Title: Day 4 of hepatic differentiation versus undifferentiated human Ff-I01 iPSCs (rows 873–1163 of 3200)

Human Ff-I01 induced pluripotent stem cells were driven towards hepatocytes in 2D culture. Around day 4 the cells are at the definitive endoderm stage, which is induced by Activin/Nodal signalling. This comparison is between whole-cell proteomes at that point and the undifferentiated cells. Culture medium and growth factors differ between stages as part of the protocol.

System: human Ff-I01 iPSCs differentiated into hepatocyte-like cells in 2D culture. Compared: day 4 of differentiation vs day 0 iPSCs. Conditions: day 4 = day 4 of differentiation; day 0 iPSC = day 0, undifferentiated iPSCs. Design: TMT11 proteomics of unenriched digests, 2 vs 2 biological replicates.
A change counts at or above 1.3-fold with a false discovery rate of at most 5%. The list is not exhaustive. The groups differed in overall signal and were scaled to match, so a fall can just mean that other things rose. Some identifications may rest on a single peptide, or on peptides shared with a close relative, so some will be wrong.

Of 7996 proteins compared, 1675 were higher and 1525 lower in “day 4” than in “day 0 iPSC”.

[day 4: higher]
- Transmembrane protein 147 (TMEM147); 2.8x, 2/2 agree
- Long-chain fatty acid transport protein 4 (SLC27A4); 2.8x, 2/2 agree
- A-kinase anchor protein 13 (AKAP13); 2.8x, 2/2 agree
- Midkine (MDK); 2.8x, 2/2 agree
- DENN domain-containing protein 2C (DENND2C); 2.8x, 2/2 agree
- Protein lunapark (LNP); 2.8x, 2/2 agree
- ER membrane protein complex subunit 4 (EMC4); 2.8x, 2/2 agree
- Tubulin-specific chaperone A (TBCA); 2.8x, 2/2 agree
- Angiomotin-like protein 2 (AMOTL2); 2.8x, 2/2 agree
- Zinc finger and BTB domain-containing protein 7B (ZBTB7B); 2.8x, 2/2 agree
- Transmembrane protein 201 (TMEM201); 2.8x, 2/2 agree
- Cytosolic purine 5'-nucleotidase (NT5C2); 2.8x, 2/2 agree
- Guanine nucleotide-exchange factor SEC12 (PREB); 2.8x, 2/2 agree
- Inhibitor of nuclear factor kappa-B kinase-interacting protein (IKBIP); 2.8x, 2/2 agree
- Schlafen family member 5 (SLFN5); 2.8x, 2/2 agree
- RING finger protein 17 (RNF17); 2.8x, 2/2 agree
- Transcription factor E2F3 (E2F3); 2.8x, 2/2 agree
- Protein sel-1 homolog 1 (SEL1L); 2.8x, 2/2 agree
- Sarcoplasmic/endoplasmic reticulum calcium ATPase 2 (ATP2A2); 2.8x, 2/2 agree
- Protein-tyrosine-phosphatase (PTPRM); 2.8x, 2/2 agree
- Myeloid-derived growth factor (MYDGF); 2.8x, 2/2 agree
- Phosphatidylserine synthase 2 (PTDSS2); 2.8x, 2/2 agree
- Very low-density lipoprotein receptor (VLDLR); 2.8x, 2/2 agree
- Derlin-1 (DERL1); 2.8x, 2/2 agree
- Signal peptidase complex subunit 2 (SPCS2); 2.8x, 2/2 agree
- Dolichyl-diphosphooligosaccharide--protein glycosyltransferase 48 kDa subunit (DDOST); 2.8x, 2/2 agree
- Receptor expression-enhancing protein 5 (REEP5); 2.8x, 2/2 agree
- Integrator complex subunit 6-like (INTS6L); 2.8x, 2/2 agree
- Stathmin (STMN1); 2.8x, 2/2 agree
- Vitamin K epoxide reductase complex subunit 1-like protein 1 (VKORC1L1); 2.8x, 2/2 agree
- Rho-related GTP-binding protein RhoB (RHOB); 2.8x, 2/2 agree
- Signal peptidase complex catalytic subunit SEC11 (SEC11A); 2.8x, 2/2 agree
- Phosphatidylinositol-binding clathrin assembly protein (PICALM); 2.8x, 2/2 agree
- ELMO domain-containing protein 2 (ELMOD2); 2.8x, 2/2 agree
- Protein YIPF5 (YIPF5); 2.8x, 2/2 agree
- Protein Hook homolog 3 (HOOK3); 2.8x, 2/2 agree
- Lipase maturation factor 1 (LMF1); 2.8x, 2/2 agree
- Apolipoprotein E (APOE); 2.8x, 2/2 agree
- Peptidyl-prolyl cis-trans isomerase FKBP9 (FKBP9); 2.8x, 2/2 agree
- Na(+)/H(+) exchange regulatory cofactor NHE-RF1 (NHERF1); 2.7x, 2/2 agree
- BLOC-1-related complex subunit 6 (BORCS6); 2.7x, 2/2 agree
- Matrix-remodeling-associated protein 7 (MXRA7); 2.7x, 2/2 agree
- DNA dC->dU-editing enzyme APOBEC-3C (APOBEC3C); 2.7x, 2/2 agree
- Synaptogyrin-3 (SYNGR3); 2.7x, 2/2 agree
- Retinoic acid-induced protein 1 (RAI1); 2.7x, 2/2 agree
- Dolichyl-diphosphooligosaccharide--protein glycosyltransferase subunit 2 (RPN2); 2.7x, 2/2 agree
- Nuclear receptor-interacting protein 1 (NRIP1); 2.7x, 2/2 agree
- Catechol O-methyltransferase (COMT); 2.7x, 2/2 agree
- Stromal membrane-associated protein 2 (SMAP2); 2.7x, 2/2 agree
- Mast/stem cell growth factor receptor Kit (KIT); 2.7x, 2/2 agree
- Spermine oxidase (SMOX); 2.7x, 2/2 agree
- Beta-1,4-galactosyltransferase 4 (B4GALT4); 2.7x, 2/2 agree
- C2 calcium-dependent domain-containing protein 4C (C2CD4C); 2.7x, 2/2 agree
- Cytoskeleton-associated protein 4 (CKAP4); 2.7x, 2/2 agree
- Cdc42-interacting protein 4 (TRIP10); 2.7x, 2/2 agree
- Voltage-dependent L-type calcium channel subunit beta-4 (CACNB4); 2.7x, 2/2 agree
- Semaphorin-5A (SEMA5A); 2.7x, 2/2 agree
- Trafficking kinesin-binding protein 2 (TRAK2); 2.7x, 2/2 agree
- Transmembrane protein 128 (TMEM128); 2.7x, 2/2 agree
- Lipase maturation factor 2 (LMF2); 2.7x, 2/2 agree
- TBC1 domain family member 10A (TBC1D10A); 2.7x, 2/2 agree
- Inactive tyrosine-protein kinase PRAG1 (PRAG1); 2.7x, 2/2 agree
- Oxysterol-binding protein-related protein 6 (OSBPL6); 2.7x, 2/2 agree
- Transgelin-3 (TAGLN3); 2.7x, 2/2 agree
- G patch domain-containing protein 11 (GPATCH11); 2.7x, 2/2 agree
- DGAT1/2-independent enzyme synthesizing storage lipids (TMEM68); 2.7x, 2/2 agree
- Shootin-1 (SHTN1); 2.7x, 2/2 agree
- Thymosin beta-10 (TMSB10); 2.7x, 2/2 agree
- Zinc finger protein 608 (ZNF608); 2.7x, 2/2 agree
- Serpin B6 (SERPINB6); 2.7x, 2/2 agree
- Mitochondrial tRNA-specific 2-thiouridylase 1 (TRMU); 2.7x, 2/2 agree
- Acyl-coenzyme A diphosphatase NUDT19 (NUDT19); 2.7x, 2/2 agree
- Ubiquitin carboxyl-terminal hydrolase 43 (USP43); 2.6x, 2/2 agree
- Sodium-independent sulfate anion transporter (SLC26A11); 2.6x, 2/2 agree
- Non-selective voltage-gated ion channel VDAC2 (VDAC2); 2.6x, 2/2 agree
- Solute carrier family 22 member 3 (SLC22A3); 2.6x, 2/2 agree
- Ceramide synthase 5 (LASS5); 2.6x, 2/2 agree
- Amine oxidase [flavin-containing] A (MAOA); 2.6x, 2/2 agree
- Major facilitator superfamily domain-containing protein 10 (MFSD10); 2.6x, 2/2 agree
- PAT complex subunit CCDC47 (CCDC47); 2.6x, 2/2 agree
- Nurim (NRM); 2.6x, 2/2 agree
- Beta-1,4-galactosyltransferase 1 (B4GALT1); 2.6x, 2/2 agree
- ER membrane protein complex subunit 1 (EMC1); 2.6x, 2/2 agree
- Derlin-2 (DERL2); 2.6x, 2/2 agree
- Nuclear protein AMMECR1 (AMMECR1); 2.6x, 2/2 agree
- Zinc finger protein 217 (ZNF217); 2.6x, 2/2 agree
- Coagulation factor X (F10); 2.6x, 2/2 agree
- Protein RER1 (RER1); 2.6x, 2/2 agree
- Glypican-1 (GPC1); 2.6x, 2/2 agree
- Atlastin-3 (ATL3); 2.6x, 2/2 agree
- LysM and putative peptidoglycan-binding domain-containing protein 3 (LYSMD3); 2.6x, 2/2 agree
- Selenocysteine insertion sequence-binding protein 2-like (SECISBP2L); 2.6x, 2/2 agree
- Etoposide-induced protein 2.4 homolog (EI24); 2.6x, 2/2 agree
- Ephrin-A5 (EFNA5); 2.6x, 2/2 agree
- Protein jagunal homolog 1 (JAGN1); 2.6x, 2/2 agree
- Cordon-bleu protein-like 1 (COBLL1); 2.6x, 2/2 agree
- Rap1 GTPase-activating protein 1 (RAP1GAP); 2.6x, 2/2 agree
- Protrudin (ZFYVE27); 2.6x, 2/2 agree
- Pancreatic progenitor cell differentiation and proliferation factor (PPDPF); 2.6x, 2/2 agree
- Nuclear envelope integral membrane protein 1 (NEMP1); 2.5x, 2/2 agree
- BOS complex subunit NOMO1 (NOMO1); 2.5x, 2/2 agree
- Histone H2AX (H2AX); 2.5x, 2/2 agree
- Transmembrane protein 33 (TMEM33); 2.5x, 2/2 agree
- Disabled homolog 1 (DAB1); 2.5x, 2/2 agree
- Secernin-1 (SCRN1); 2.5x, 2/2 agree
- Malonyl-CoA decarboxylase, mitochondrial (MLYCD); 2.5x, 2/2 agree
- Phosphatidylinositol 4,5-bisphosphate 3-kinase catalytic subunit beta isoform (PIK3CB); 2.5x, 2/2 agree
- DnaJ homolog subfamily C member 15 (DNAJC15); 2.5x, 2/2 agree
- Membrane-associated progesterone receptor component 2 (PGRMC2); 2.5x, 2/2 agree
- Transmembrane emp24 domain-containing protein 9 (TMED9); 2.5x, 2/2 agree
- Xylosyltransferase 2 (XYLT2); 2.5x, 2/2 agree
- Protein FAM118A (FAM118A); 2.5x, 2/2 agree
- Bone morphogenetic protein 7 (BMP7); 2.5x, 2/2 agree
- Guanidinoacetate N-methyltransferase (GAMT); 2.5x, 2/2 agree
- Microfibrillar-associated protein 2 (MFAP2); 2.5x, 2/2 agree
- Protein phosphatase 1 regulatory subunit 3D (PPP1R3D); 2.5x, 2/2 agree
- Microtubule-associated protein 1 light chain 3 alpha (MAP1LC3A); 2.5x, 2/2 agree
- Transmembrane protein 41A (TMEM41A); 2.5x, 2/2 agree
- Transmembrane emp24 domain-containing protein 10 (TMED10); 2.5x, 2/2 agree
- Protein C-mannosyl-transferase DPY19L1 (DPY19L1); 2.5x, 2/2 agree
- Retinitis pigmentosa 9 protein (RP9); 2.5x, 2/2 agree
- Palmitoyltransferase ZDHHC6 (ZDHHC6); 2.5x, 2/2 agree
- ER membrane protein complex subunit 3 (EMC3); 2.5x, 2/2 agree
- Thioredoxin-related transmembrane protein 2 (TMX2); 2.5x, 2/2 agree
- Collagen alpha-2(IV) chain (COL4A2); 2.5x, 2/2 agree
- Vacuolar protein sorting-associated protein 37B (VPS37B); 2.5x, 2/2 agree
- Mitochondrial carnitine/acylcarnitine carrier protein (SLC25A20); 2.5x, 2/2 agree
- Sphingomyelin synthase-related protein 1 (SAMD8); 2.5x, 2/2 agree
- L-lactate dehydrogenase A chain (LDHA); 2.5x, 2/2 agree
- Guanine nucleotide exchange factor for Rab-3A (RAB3IL1); 2.5x, 2/2 agree
- Nocturnin (NOCT); 2.5x, 2/2 agree
- Serine/threonine-protein kinase/endoribonuclease IRE1 (ERN1); 2.5x, 2/2 agree
- 1-acyl-sn-glycerol-3-phosphate acyltransferase delta (AGPAT4); 2.5x, 2/2 agree
- Calcineurin B homologous protein 1 (CHP1); 2.5x, 2/2 agree
- La-related protein 4 (LARP4); 2.5x, 2/2 agree
- Nuclear envelope phosphatase-regulatory subunit 1 (CNEP1R1); 2.5x, 2/2 agree
- Torsin-1A-interacting protein 1 (TOR1AIP1); 2.5x, 2/2 agree
- ADP-ribosylation factor-like protein 6 (ARL6); 2.5x, 2/2 agree
- Calbindin (CALB1); 2.5x, 2/2 agree
- Mitochondrial adenyl nucleotide antiporter SLC25A24 (SLC25A24); 2.5x, 2/2 agree
- Protein S100-A13 (S100A13); 2.5x, 2/2 agree
- Lysophosphatidylserine lipase ABHD12 (ABHD12); 2.5x, 2/2 agree
- Leucine-rich repeat transmembrane protein FLRT3 (FLRT3); 2.5x, 2/2 agree
- Melanotransferrin (MELTF); 2.5x, 2/2 agree
- Hypoxia-inducible lipid droplet-associated protein (HILPDA); 2.5x, 2/2 agree
- Optineurin (OPTN); 2.5x, 2/2 agree

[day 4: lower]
- Tetratricopeptide repeat protein 12 (TTC12); 2.1x, 2/2 agree
- Valine--tRNA ligase, mitochondrial (VARS2); 2.1x, 2/2 agree
- Protein NipSnap homolog 2 (NIPSNAP2); 2.1x, 2/2 agree
- Little elongation complex subunit 1 (ICE1); 2.1x, 2/2 agree
- Fanconi anemia group I protein (FANCI); 2.1x, 2/2 agree
- PH and SEC7 domain-containing protein 3 (PSD3); 2.1x, 2/2 agree
- Protein Jade-3 (JADE3); 2.1x, 2/2 agree
- Fanconi anemia group D2 protein (FANCD2); 2.1x, 2/2 agree
- Protein arginine N-methyltransferase 3 (PRMT3); 2.1x, 2/2 agree
- Cytochrome b-c1 complex subunit 9 (UQCR10); 2.1x, 2/2 agree
- Claspin (CLSPN); 2.1x, 2/2 agree
- 2-oxoisovalerate dehydrogenase subunit beta, mitochondrial (BCKDHB); 2.1x, 2/2 agree
- Semaphorin-4B (SEMA4B); 2.1x, 2/2 agree
- Small nuclear ribonucleoprotein Sm D1 (SNRPD1); 2.1x, 2/2 agree
- Phospholipid-transporting ATPase IG (ATP11C); 2.1x, 2/2 agree
- Tubulin--tyrosine ligase-like protein 12 (TTLL12); 2.1x, 2/2 agree
- Iron-sulfur cluster assembly enzyme ISCU, mitochondrial (ISCU); 2.1x, 2/2 agree
- Translation initiation factor eIF2 assembly protein (CDC123); 2.1x, 2/2 agree
- Probable E3 ubiquitin-protein ligase TRIML2 (TRIML2); 2.1x, 2/2 agree
- ATR-interacting protein (ATRIP); 2.1x, 2/2 agree
- Fidgetin-like protein 1 (FIGNL1); 2.1x, 2/2 agree
- Centromere protein X (CENPX); 2.1x, 2/2 agree
- Type II inositol 1,4,5-trisphosphate 5-phosphatase (INPP5B); 2.1x, 2/2 agree
- Beta-mannosidase (MANBA); 2.1x, 2/2 agree
- Mitochondrial import receptor subunit TOM34 (TOMM34); 2.1x, 2/2 agree
- Chromobox protein homolog 5 (CBX5); 2.1x, 2/2 agree
- Zinc finger protein 106 (ZNF106); 2.1x, 2/2 agree
- Pachytene checkpoint protein 2 homolog (TRIP13); 2.1x, 2/2 agree
- Ankyrin-3 (ANK3); 2.1x, 2/2 agree
- Four and a half LIM domains protein 2 (FHL2); 2.1x, 2/2 agree
- CTP synthase 2 (CTPS2); 2.1x, 2/2 agree
- Cyclin-dependent kinases regulatory subunit 2 (CKS2); 2.1x, 2/2 agree
- Zinc finger FYVE domain-containing protein 21 (ZFYVE21); 2.1x, 2/2 agree
- MAGUK p55 subfamily member 7 (MPP7); 2.1x, 2/2 agree
- Peroxisome assembly protein 26 (PEX26); 2.1x, 2/2 agree
- Ras-related protein Rab-3C (RAB3C); 2.1x, 2/2 agree
- Endothelin-converting enzyme 2 (ECE2); 2.1x, 2/2 agree
- H/ACA ribonucleoprotein complex non-core subunit NAF1 (NAF1); 2.1x, 2/2 agree
- Coiled-coil domain-containing protein 28A (CCDC28A); 2.1x, 2/2 agree
- Proteasome activator complex subunit 2 (PSME2); 2.1x, 2/2 agree
- Alpha/beta hydrolase domain-containing protein 17B (ABHD17B); 2.1x, 2/2 agree
- FYVE, RhoGEF and PH domain-containing protein 1 (FGD1); 2.1x, 2/2 agree
- Zinc finger and BTB domain-containing protein 3 (ZBTB3); 2.1x, 2/2 agree
- DNA topoisomerase 3-alpha (TOP3A); 2.1x, 2/2 agree
- Fibrinogen silencer-binding protein (FSBP); 2.1x, 2/2 agree
- General transcription factor II-I (GTF2I); 2.1x, 2/2 agree
- Inhibitor of growth protein 4 (ING4); 2.1x, 2/2 agree
- 6-pyruvoyl tetrahydrobiopterin synthase (PTS); 2.1x, 2/2 agree
- E3 ubiquitin-protein ligase UBR3 (UBR3); 2.1x, 2/2 agree
- Kinesin-like protein KIF15 (KIF15); 2.1x, 2/2 agree
- CD276 antigen (CD276); 2.1x, 2/2 agree
- Endothelial protein C receptor (PROCR); 2.1x, 2/2 agree
- IQ calmodulin-binding motif-containing protein 1 (IQCB1); 2.1x, 2/2 agree
- Mitogen-activated protein kinase kinase kinase 11 (MAP3K11); 2.1x, 2/2 agree
- Refilin-A (RFLNA); 2.1x, 2/2 agree
- GMP synthase [glutamine-hydrolyzing] (GMPS); 2.1x, 2/2 agree
- Histone acetyltransferase KAT8 (KAT8); 2.1x, 2/2 agree
- PRKCA-binding protein (PICK1); 2.1x, 2/2 agree
- DNA excision repair protein ERCC-6-like (ERCC6L); 2.1x, 2/2 agree
- Peroxisomal leader peptide-processing protease (TYSND1); 2.1x, 2/2 agree
- 2-(3-amino-3-carboxypropyl)histidine synthase subunit 2 (DPH2); 2.1x, 2/2 agree
- Syntaxin-6 (STX6); 2.1x, 2/2 agree
- Cyclin-dependent kinase 4 (CDK4); 2x, 2/2 agree
- Protein FAM219B (FAM219B); 2x, 2/2 agree
- Intermembrane lipid transfer protein VPS13C (VPS13C); 2x, 2/2 agree
- CXXC-type zinc finger protein 5 (CXXC5); 2x, 2/2 agree
- Hydroxymethylglutaryl-CoA synthase, cytoplasmic (HMGCS1); 2x, 2/2 agree
- Guanine nucleotide-binding protein G(o) subunit alpha (GNAO1); 2x, 2/2 agree
- Transmembrane protein 87A (TMEM87A); 2x, 2/2 agree
- La-related protein 7 (LARP7); 2x, 2/2 agree
- 1-phosphatidylinositol 4,5-bisphosphate phosphodiesterase beta-4 (PLCB4); 2x, 2/2 agree
- Eukaryotic translation initiation factor 4E-binding protein 2 (EIF4EBP2); 2x, 2/2 agree
- Centrin-3 (CETN3); 2x, 2/2 agree
- Kelch domain-containing protein 3 (KLHDC3); 2x, 2/2 agree
- K7EKZ9; 2x, 2/2 agree
- DNA annealing helicase and endonuclease ZRANB3 (ZRANB3); 2x, 2/2 agree
- N-acetyltaurine hydrolase (PTER); 2x, 2/2 agree
- Glycine dehydrogenase (decarboxylating), mitochondrial (GLDC); 2x, 2/2 agree
- NADH dehydrogenase [ubiquinone] 1 alpha subcomplex assembly factor 2 (NDUFAF2); 2x, 2/2 agree
- Abl interactor 2 (ABI2); 2x, 2/2 agree
- Signal transducer and activator of transcription 3 (STAT3); 2x, 2/2 agree
- Protein arginine N-methyltransferase 1 (PRMT1); 2x, 2/2 agree
- Palmitoyltransferase ZDHHC14 (ZDHHC14); 2x, 2/2 agree
- Diphthine methyl ester synthase (DPH5); 2x, 2/2 agree
- Gamma-synuclein (SNCG); 2x, 2/2 agree
- Spermidine synthase (SRM); 2x, 2/2 agree
- DNA mismatch repair protein Mlh1 (MLH1); 2x, 2/2 agree
- Influenza virus NS1A-binding protein (IVNS1ABP); 2x, 2/2 agree
- DNA topoisomerase 2-binding protein 1 (TOPBP1); 2x, 2/2 agree
- EH domain-binding protein 1 (EHBP1); 2x, 2/2 agree
- Aldo-keto reductase family 1 member C1 (AKR1C1); 2x, 2/2 agree
- A disintegrin and metalloproteinase with thrombospondin motifs 19 (ADAMTS19); 2x, 2/2 agree
- Tyrosine-protein phosphatase non-receptor type substrate 1 (SIRPA); 2x, 2/2 agree
- Kelch-like protein 7 (KLHL7); 2x, 2/2 agree
- Nuclear receptor coactivator 2 (NCOA2); 2x, 2/2 agree
- Propionyl-CoA carboxylase alpha chain, mitochondrial (PCCA); 2x, 2/2 agree
- General transcription factor 3C polypeptide 6 (GTF3C6); 2x, 2/2 agree
- Queuine tRNA-ribosyltransferase catalytic subunit 1 (QTRT1); 2x, 2/2 agree
- D-3-phosphoglycerate dehydrogenase (PHGDH); 2x, 2/2 agree
- Chromobox protein homolog 2 (CBX2); 2x, 2/2 agree
- Ubiquitin carboxyl-terminal hydrolase 9X (USP9X); 2x, 2/2 agree
- Condensin-2 complex subunit G2 (NCAPG2); 2x, 2/2 agree
- Ubiquitin carboxyl-terminal hydrolase 25 (USP25); 2x, 2/2 agree
- B-cell CLL/lymphoma 9 protein (BCL9); 2x, 2/2 agree
- Proliferating cell nuclear antigen (PCNA); 2x, 2/2 agree
- Myosin regulatory light polypeptide 9 (MYL9); 2x, 2/2 agree
- Cytoskeleton-associated protein 2 (CKAP2); 2x, 2/2 agree
- ATP-dependent 6-phosphofructokinase, muscle type (PFKM); 2x, 2/2 agree
- Cytoplasmic FMR1-interacting protein 2 (CYFIP2); 2x, 2/2 agree
- Kinetochore protein Spc25 (SPC25); 2x, 2/2 agree
- Band 4.1-like protein 1 (EPB41L1); 2x, 2/2 agree
- Heat shock-related 70 kDa protein 2 (HSPA2); 2x, 2/2 agree
- Prolyl endopeptidase-like (PREPL); 2x, 2/2 agree
- Ribose-phosphate pyrophosphokinase 1 (PRPS1); 2x, 2/2 agree
- Pleckstrin homology domain-containing family G member 3 (PLEKHG3); 2x, 2/2 agree
- SPRY domain-containing protein 4 (SPRYD4); 2x, 2/2 agree
- Spindle assembly abnormal protein 6 homolog (SASS6); 2x, 2/2 agree
- Kelch-like protein 12 (KLHL12); 2x, 2/2 agree
- Glycolipid transfer protein (GLTP); 2x, 2/2 agree
- Thioredoxin-like protein 4A (TXNL4A); 2x, 2/2 agree
- Growth factor receptor-bound protein 7 (GRB7); 2x, 2/2 agree
- Allograft inflammatory factor 1-like (AIF1L); 2x, 2/2 agree
- Immunoglobulin-like and fibronectin type III domain-containing protein 1 (IGFN1); 2x, 2/2 agree
- Sideroflexin-5 (SFXN5); 2x, 2/2 agree
- Phosphoribosyltransferase domain-containing protein 1 (PRTFDC1); 2x, 2/2 agree
- DNL-type zinc finger protein (DNLZ); 2x, 2/2 agree
- DNA replication complex GINS protein PSF2 (GINS2); 2x, 2/2 agree
- Glycerophosphocholine phosphodiesterase GPCPD1 (GPCPD1); 2x, 2/2 agree
- Sequestosome-1 (SQSTM1); 2x, 2/2 agree
- HAUS augmin-like complex subunit 4 (HAUS4); 2x, 2/2 agree
- Receptor-type tyrosine-protein phosphatase (PTPRA); 2x, 2/2 agree
- Cadherin EGF LAG seven-pass G-type receptor 2 (CELSR2); 2x, 2/2 agree
- Spatacsin (SPG11); 2x, 2/2 agree
- Glutathione S-transferase theta-1 (GSTT1); 2x, 2/2 agree
- Bromodomain-containing protein 8 (BRD8); 2x, 2/2 agree
- Spermatid perinuclear RNA-binding protein (STRBP); 1.9x, 2/2 agree
- Tubulin alpha-4A chain (TUBA4A); 1.9x, 2/2 agree
- Synaptosomal-associated protein 23 (SNAP23); 1.9x, 2/2 agree
- Leucine-rich repeat-containing protein 42 (LRRC42); 1.9x, 2/2 agree
- Protein FAN (NSMAF); 1.9x, 2/2 agree
- Adenylosuccinate lyase (ADSL); 1.9x, 2/2 agree
- Tetratricopeptide repeat protein 28 (TTC28); 1.9x, 2/2 agree
- Nucleus accumbens-associated protein 1 (NACC1); 1.9x, 2/2 agree
- Lysophosphatidic acid phosphatase type 6 (ACP6); 1.9x, 2/2 agree
- Latrophilin-2 (ADGRL2); 1.9x, 2/2 agree